**Itprip, Inositol 1,4,5-trisphosphate receptor-interacting protein, Mus musculus [Q3TNL8]**

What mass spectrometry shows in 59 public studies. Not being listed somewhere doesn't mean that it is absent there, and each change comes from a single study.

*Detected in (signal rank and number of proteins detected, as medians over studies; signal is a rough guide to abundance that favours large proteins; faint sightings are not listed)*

- lung neutrophils: rank 1200 of 4200 (1 study)
- femur: rank 1700 of 6200 (1 study)
- bone marrow neutrophils: rank 1400 of 4100 (2 studies, 1400 to 1500)
- kidney glomerulus: rank 2100 of 8800 (1 study)
- pelvis: rank 1800 of 6100 (1 study)
- blood myeloid cells: rank 1800 of 6000 (1 study)
- marginal zone B cells: rank 1700 of 4900 (1 study)
- splenic marginal zone B cells: rank 1700 of 4900 (1 study)
- forearm bone: rank 2100 of 6400 (1 study)
- spleen B cells: rank 2500 of 5900 (2 studies, 2400 to 2700)
- calvaria: rank 2300 of 4600 (1 study)
- blood basophils: rank 2100 of 3700 (1 study)
- activated CD4+ T cells: rank 2600 of 4600 (2 studies, 2000 to 3100)
- T cells: rank 3000 of 6100 (1 study)
- naive CD4+ T cells: rank 2500 of 3800 (1 study)
- ML-1 cells: rank 3300 of 7000 (1 study)
- B cells: rank 3300 of 6800 (2 studies, 1800 to 4800)
- tenocytes: rank 3200 of 6200 (1 study)
- CD8+ T cells: rank 3500 of 6900 (4 studies, 1800 to 4900)
- pericytes: rank 3000 of 5000 (1 study)
- embryonic fibroblasts: rank 3700 of 7700 (5 studies, 2800 to 5200)
- C2C12 cells: rank 3700 of 7200 (1 study)
- spinal cord macrophages: rank 4100 of 8400 (1 study)
- glomeruli: rank 4400 of 9700 (1 study)
- NIH-3T3 cells: rank 3700 of 6800 (2 studies, 3100 to 4400)
- CD4+ T cells: rank 3900 of 7100 (3 studies, 3800 to 4500)
- liver-recruited macrophages: rank 3200 of 4600 (1 study)
- primary myoblasts: rank 3700 of 6000 (1 study)
- LLC cells: rank 3600 of 5500 (1 study)
- fibroblasts: rank 4300 of 7900 (1 study)
- podocytes: rank 4200 of 7400 (1 study)
- lung adenocarcinoma cells: rank 3700 of 5500 (1 study)
- cardiac outflow tract: rank 4100 of 6200 (1 study)
- muscle stem cells: rank 4400 of 6900 (1 study)
- spleen: rank 5100 of 8300 (3 studies, 4700 to 5700)
- liver sinusoidal endothelial cells: rank 4600 of 6500 (1 study)
- cortical neurons: rank 5300 of 8600 (1 study)
- lung fibroblasts: rank 4800 of 7100 (1 study)
- lung: rank 5400 of 8500 (2 studies, 4600 to 6200)

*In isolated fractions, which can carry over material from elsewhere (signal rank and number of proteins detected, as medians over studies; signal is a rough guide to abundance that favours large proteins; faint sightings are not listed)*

- bone marrow, membranes: rank 1800 of 8500 (1 study)

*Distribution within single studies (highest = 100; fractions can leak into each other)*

- fractions of neural stem cells: cytosol 100, nucleus 50, whole 44

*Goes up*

- rapamycin vs no rapamycin, both with anti-IgM + anti-CD40 + IL-4, in primary B cells from mouse lymph nodes, activated in culture: 2.4x (n=3)
- Usp30 knockout vs wild type, IL-2 maintained, in in vitro activated cytotoxic T lymphocytes from mouse, maintained in IL-2: 2.1x (n=4)
- Usp30 knockout vs wild type, both restimulated with anti-CD3 for 4.5 h, in in vitro activated cytotoxic T lymphocytes from mouse, maintained in IL-2: 2.4x (n=4)
- Usp30 knockout vs wild type, both restimulated with anti-CD3 for 4.5 h plus cycloheximide, in in vitro activated cytotoxic T lymphocytes from mouse, maintained in IL-2: 2.4x (n=4)
- treated vs untreated, in distal colon of mice: 2.3x (n=8)
- Ctu1 knockout vs control, both with 50 nM rapamycin, in mouse EPP2 pancreatic cancer cells with doxycycline-induced Cas9: 1.5x (n=5)
- Elp3 knockout vs control, both with 50 nM rapamycin, in mouse EPP2 pancreatic cancer cells with doxycycline-induced Cas9: 1.8x (n=5)
- day 4 neutrophils vs day 0 progenitors, control cells, in neutrophils differentiated from mouse Hoxb8 cells for 4 days vs mouse Hoxb8 cell-derived progenitors, before differentiation: quantified only in d4 control (n=3)
- 450 mOsm/l medium vs 350 mOsm/l control, both at 37 °C, in quiescent primary lung fibroblasts from mice, grown to confluence in culture: 1.5x (n=2)
- low arginine vs normal arginine medium, both with GCN2iB, in mouse MBEC4 brain microvascular endothelial cells: 1.6x (n=3)
- treated vs untreated, in proximal colon of mice: 2x (n=8)
- 4 weeks vs 1 week of age, in spleen of C57BL/6J mice: 1.6x (n=10)

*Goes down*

- LPS + IL-4 stimulation vs naive, in primary B cells from mouse lymph nodes, activated in culture: 5.3x (n=3)
- activated vs naive, in primary B cells from mouse lymph nodes: 3.9x (n=3)
- LPS and IL-4 (24 h) vs naive, in CD19+ B cells sorted from lymph nodes of adult C57BL/6 mice: 3.1x (n=3)
- anti-CD40 (40 h) vs naive, in B cells purified from lymph nodes of adult C57BL/6 mice: 2.3x (n=3)
- anti-CD40 + IL-4 (40 h) vs naive, in B cells purified from lymph nodes of adult C57BL/6 mice: 6.8x (n=3)
- anti-IgM (40 h) vs naive, in B cells purified from lymph nodes of adult C57BL/6 mice: 5.4x (n=3)
- anti-IgM + anti-CD40 (40 h) vs naive, in B cells purified from lymph nodes of adult C57BL/6 mice: 7x (n=3); this study has 2 more such comparisons
- LPS plus dexamethasone vs LPS alone (24 h), in bone marrow-derived macrophages differentiated in vitro with M-CSF from C57BL/6J mice: 1.6x (n=4)
- sorafenib vs DMSO, in C2C12 mouse myotubes: 3.2x (n=3)
- CD3/CD28 stimulation for 48 h vs not stimulated, Foxk1 knockout, in CD8+ T cells from wild-type mice: 2.8x (n=4)
- ERK inhibitor (24 h) vs DMSO, in primary myoblasts isolated from mouse gastrocnemius muscle and expanded in culture: quantified only in DMSO control (n=3)

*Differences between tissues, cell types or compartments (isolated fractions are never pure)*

- nucleus vs cytosol, in mouse neural stem cells: 1.8x lower (n=4)
- pDC vs cDC1, in Mus musculus: 1.9x higher (n=4)